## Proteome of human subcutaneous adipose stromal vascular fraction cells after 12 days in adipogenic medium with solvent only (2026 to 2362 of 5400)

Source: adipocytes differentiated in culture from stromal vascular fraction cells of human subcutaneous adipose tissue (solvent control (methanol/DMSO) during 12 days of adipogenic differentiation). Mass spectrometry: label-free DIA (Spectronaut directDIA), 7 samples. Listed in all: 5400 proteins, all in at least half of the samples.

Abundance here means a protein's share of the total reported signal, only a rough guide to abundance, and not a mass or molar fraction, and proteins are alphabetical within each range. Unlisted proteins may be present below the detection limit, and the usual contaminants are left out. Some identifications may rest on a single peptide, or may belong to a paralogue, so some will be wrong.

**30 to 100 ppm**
ABCC1; ABHD12; ACADM; ACAT2; ACE; ACOX1; ACSL5; AFG3L2.
AGL; AGPS; ALCAM; ALDH16A1; ALDH4A1; ALDH6A1; AP1S2; AP3M1.
APPL1; ARFGAP1; ARFGAP3; ARHGAP18; ARHGAP35; ARHGEF6; ARL1; ASL.
ATP5MJ; ATP5MK; ATP6V1D; BAG6; BBS1; BCLAF1; BICD2; BORCS5.
BROX; C4BPA; CBFB; CBX3; CCAR1; CD9; CDKL5; CHMP3.
CIAPIN1; CLIC3; CMBL; CNBP; CNOT1; CNRIP1; COMMD2; COPG2.
COPS8; CRLF1; CSNK2A1; CSTF3; CUL4B; CUL5; CYB5R2; CYTH3.
DDRGK1; DDX18; DDX27; DIMT1; DNAJB6; DPP9; DRAP1; DRG2.
DUSP23; ECSIT; EDC4; EDF1; EEF1E1; EFL1; EI24; EIF1AX.
EIF2B1; EIF2B4; EIF3H; EIF3M; EMC6; EMC7; ENO2; ENPEP.
EPN1; ERC1; EXOC2; EXOC3; EXOC6B; EZR; FADS2; FAM120A.
FAM98A; FBLN5; FHOD1; FNTA; FOXK1; FUNDC2; FZD7; GCLM.
GFM1; GFUS; GIT2; GM2A; GMFG; GMPPA; GMPR; GMPR2.
GNL3; GOLGB1; GOSR2; GPX4; GPX7; GRK2; GTF2A2; GTF2I.
GUK1; H2AZ1; HDGFL2; HIBADH; HMGB2; HNRNPAB; HRAS; HSD11B1.
HSP90AB2P; HSPA13; HSPBP1; HTATIP2; IAH1; IDI1; IFITM1; IPO8.
IPO9; ISG15; ISYNA1; ITGA8; ITSN1; JAK1; KIF1C; KLC2.
KPNA1; L3HYPDH; LIMS2; LIPA; LLGL1; LRRC40; LRRC57; LRRFIP2.
LSM1; LSM8; LYPLA2; MAGOH; MAN2B2; MEAK7; MELTF; MEST.
MFN2; MGAT1; MME; MON2; MRPL13; MRPS34; MTCH2; MTR.
MYD88; MYO1E; NAE1; NAT10; NCALD; NDUFA12; NDUFA2; NDUFA4.
NDUFB3; NDUFB6; NDUFS3; NDUFS5; NECTIN2; NLN; NME2P1; NME3.
NQO2; NRM; NSUN2; NUDCD3; NUMB; NUMBL; NUP107; NUP160.
NUP50; OGA; OPA1; OSBPL9; OTOG; P3H3; P3H4; PABPC3.
PACS1; PARP4; PAWR; PBDC1; PBXIP1; PCDH1; PCNP; PCYT2.
PEAK1; PFDN6; PGAM5; PGP; PHPT1; PI16; PIN1; PIP4K2A.
PITPNA; PLA2G15; PLCB3; PLCD1; PLP2; PLPP1; PMPCB; PNPO.
POLR2B; POLR2E; POR; POTEJ; PPID; PPM1B; PPP3R1; PRKAG1.
PRKRA; PRNP; PROCR; PRPF40A; PRSS23; PSPC1; PTDSS2; PTP4A2.
PTPN23; PTPRA; PUM1; PURB; PYCR3; RAB5B; RABIF; RANBP2.
RBMS1; RDH10; RMDN1; RNF181; RNPS1; ROCK1; ROR1; RPRD1B.
RPS4Y1; RTCA; RUSF1; SCO1; SCPEP1; SCYL1; SCYL2; SDF4.
SDHD; SEC62; SERF2; SERPING1; SGCB; SGCD; SIDT2; SKIC3.
SLAMF8; SLC29A1; SLC44A1; SLC4A7; SMAP2; SMARCA5; SMPD1; SNF8.
SNRNP200; SNTB1; SORBS2; SORD; SPART; SPECC1L; SPG21; SPTLC1.
SRP14; STAT6; STK10; STK24; STRN; STRN3; STRN4; STX4.
STXBP1; SUSD2; SYVN1; TAP2; TARDBP; TBC1D15; TBCEL; TCEA1.
TFAM; TIGAR; TIMM10; TKFC; TMED5; TMEM11; TMEM123; TMEM192.
TMEM205; TMEM256; TMEM50A; TMOD2; TMX4; TPR; TRA2B; TRAP1.
TRIP6; TSFM; TTLL12; TUBAL3; TUBG1; TUSC3; TXLNA; TXNRD2.
UACA; UBA5; UBE2A; UBE2R2; UBE3A; UMPS; UROD; USP47.
VMA21; VPS11; VPS18; VPS26B; VPS33A; VSIG4; WASHC3; WASL.
WIPI2.